Strn3 (Striatin-3) in Rattus norvegicus [P58405]

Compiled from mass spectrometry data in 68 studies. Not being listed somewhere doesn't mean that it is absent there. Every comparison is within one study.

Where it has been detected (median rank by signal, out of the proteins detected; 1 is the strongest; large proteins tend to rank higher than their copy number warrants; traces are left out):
- visual cortex  #560 of 1900 (1 study)
- R28 cells  #970 of 4200 (1 study)
- right atrium  #1300 of 5700 (1 study)
- left atrium  #1300 of 5600 (1 study)
- cultured neuronal cells  #1400 of 6300 (1 study)
- trigeminal ganglion  #1300 of 4800 (1 study)
- left ventricle  #1400 of 5400 (1 study)
- right ventricle  #1500 of 5300 (1 study)
- cortical neurons  #1400 of 4700 (1 study)
- primitive heart tube  #1700 of 7100 (1 study)
- medial amygdala  #1400 of 4500 (1 study)
- heart ventricle  #1000 of 2100 (1 study)
- cardiomyocyte-neuron co-culture  #1100 of 2500 (1 study)
- cerebellum molecular layer  #1600 of 5100 (1 study)
- spermatids  #1500 of 4200 (1 study)
- frontal cortex  #1800 of 5800 (2 studies, 1600 to 1900)
- hippocampus  #1700 of 4800 (7 studies, 430 to 3100)
- PC12 cells  #1500 of 3600 (3 studies, 800 to 1700)
- heart  #1600 of 4200 (7 studies, 1200 to 2500)
- nucleus accumbens  #1900 of 5900 (2 studies, 1800 to 2100)
- cardiomyocytes  #1600 of 4000 (3 studies, 820 to 2500)
- glomerulus  #2100 of 6200 (1 study)
- heart primordium  #2300 of 7200 (1 study)
- Sertoli cells  #1800 of 4400 (1 study)
- neurointermediate lobe of pituitary  #2400 of 7400 (2 studies, 1900 to 2800)
- lateral septum  #1800 of 3800 (1 study)
- skeletal muscle  #1500 of 2600 (2 studies, 1100 to 1900)
- heart left ventricle  #1800 of 3300 (4 studies, 1600 to 2500)
- INS-1E cells  #3100 of 10000 (1 study)
- INS-1 cells  #2200 of 5000 (1 study)
- medial prefrontal cortex  #2100 of 4500 (1 study)
- submandibular gland  #2100 of 4700 (1 study)
- brain  #1800 of 3300 (5 studies, 1500 to 2700)
- spleen  #1600 of 2600 (1 study)
- atrial cardiomyocytes  #2100 of 4400 (1 study)
- RCS cells  #1900 of 3400 (1 study)
- neocortex  #1900 of 3300 (1 study)
- cardiac fibroblasts  #1800 of 2800 (1 study)
- cerebellar white matter  #2400 of 4900 (1 study)
- bone marrow mesenchymal stromal cells  #2900 of 7300 (1 study)
- astrocytes  #2100 of 3700 (1 study)
- INS-1 832/13 cells  #2000 of 3200 (1 study)
- lung  #2600 of 5100 (3 studies, 1500 to 3900)
- thymus  #2300 of 3800 (1 study)
- spinal cord  #2900 of 6200 (3 studies, 1900 to 4600)
- prostate  #2300 of 3900 (1 study)
- spermatocytes  #2500 of 4300 (1 study)
- NR8383 cells  #2900 of 6000 (1 study)
- kidney  #3000 of 6200 (4 studies, 1800 to 3200)
- kidney tubules  #3100 of 5900 (1 study)
- liver  #2800 of 4600 (3 studies, 2500 to 3500)
- testis  #3700 of 5600 (1 study)

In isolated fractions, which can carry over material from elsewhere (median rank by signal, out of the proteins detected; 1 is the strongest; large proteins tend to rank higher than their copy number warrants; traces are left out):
- INS-1E cells, cytoplasm  #1600 of 6800 (1 study)
- frontal cortex, synaptosomes  #1800 of 6700 (1 study)

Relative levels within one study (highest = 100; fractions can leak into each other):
- skeletal muscle 100, lung 68, kidney 48, testis 39
- fractions of INS-1E cells: cytoplasm 100, whole 35, membranes 21, nucleus 11

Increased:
- 3 days of differentiation vs undifferentiated myoblasts [membrane-enriched fraction of rat L6 myoblast cell line differentiated into myotubes]: 1.7-fold (n=3)
- 7-day myotubes vs undifferentiated myoblasts [membrane-enriched fraction of rat L6 myoblast cell line differentiated into myotubes]: 2.3-fold (n=3)

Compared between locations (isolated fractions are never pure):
- cytoplasm vs total lysate [Rattus norvegicus INS-1E cells]: 2.1-fold higher (n=3)
- membrane fraction vs total lysate [Rattus norvegicus INS-1E cells]: 2-fold lower (n=3)
- nucleus vs total lysate [Rattus norvegicus INS-1E cells]: 3.2-fold lower (n=3)
- tubules vs glomeruli, after ex vivo perifusion [Rattus norvegicus]: 2.4-fold lower (n=3)
- liver vs brain [Rattus norvegicus]: 3.3-fold lower (n=8, technical repeats)
- skeletal muscle vs liver, both fresh frozen [Rattus norvegicus]: 3.6-fold higher (n=4)
- leg muscle vs kidney [Rattus norvegicus]: 2.3-fold higher (n=4)

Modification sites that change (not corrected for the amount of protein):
- S205 phosphorylation (P58405): thapsigargin vs untreated [differentiated rat L6 myotubes]: quantified only in thapsigargin (n=4)
- S212 phosphorylation (P58405): thapsigargin vs untreated [differentiated rat L6 myotubes]: 6.1-fold higher (n=4)
- S227 phosphorylation (P58405): hyperosmotic stress vs untreated [differentiated rat L6 myotubes]: 1.7-fold higher (n=3)
- T149 and/or S152 phosphorylation (P58405): thapsigargin vs untreated [differentiated rat L6 myotubes]: quantified only in thapsigargin (n=4)